Title: Staphylococcus aureus Regulatory protein MsrR (msrR)

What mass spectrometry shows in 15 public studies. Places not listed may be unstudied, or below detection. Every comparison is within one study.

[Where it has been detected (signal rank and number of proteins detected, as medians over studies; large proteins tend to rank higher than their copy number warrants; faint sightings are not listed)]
  cultured cells  rank 690 of 1500 (13 studies, middle half 600 to 780)

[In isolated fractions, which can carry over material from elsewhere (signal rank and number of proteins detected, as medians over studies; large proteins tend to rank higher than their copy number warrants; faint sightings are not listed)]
  cultured cells, culture medium  rank 300 of 1400 (1 study)

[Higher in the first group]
  culture supernatant of Staphylococcus aureus NCTC 8325 cells | sorafenib (1.5 µM) vs DMSO | 2.9-fold (n=4)
  Staphylococcus aureus Newman cells recovered from titanium discs after 24 h | nanopillar surface NW-850-5 vs smooth titanium control surface | 2-fold (n=3)
  ciprofloxacin-resistant Staphylococcus aureus (strain NCTC 8325 background) vs ciprofloxacin-sensitive Staphylococcus aureus (strain NCTC 8325 background) | ciprofloxacin-resistant vs ciprofloxacin-sensitive strain, both in TSB medium | 1.5-fold (n=3)
  Staphylococcus aureus USA300 JE2 strains grown in Mueller-Hinton broth | monensin-resistant mutant 3 vs susceptible parent strain | 1.4-fold (n=2)
  Staphylococcus aureus USA300 JE2 strains grown in Mueller-Hinton broth | monensin-resistant mutant 4 vs susceptible parent strain | 1.3-fold (n=2)
  Staphylococcus aureus NCTC 8325 cultures in exponential growth phase | 3.13 µM I16 vs DMSO, exponential phase | 1.7-fold (n=3)
  Staphylococcus aureus JE2 (MRSA) cultures grown on agar | growth in milk vs growth on bovine serum | 7.1-fold (n=5)

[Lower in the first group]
  Staphylococcus aureus NCTC8325 cultures in Mueller-Hinton broth | stationary phase vs exponential phase | 2-fold (n=4)
  secreted proteins from Staphylococcus aureus USA300 LAC cultures grown in TSB | 16 h vs 3 h of growth | 2.2-fold (n=4)
  Staphylococcus aureus JE2 (MRSA) cultures grown on agar | growth on bovine serum vs growth on BHI | 7.9-fold (n=5)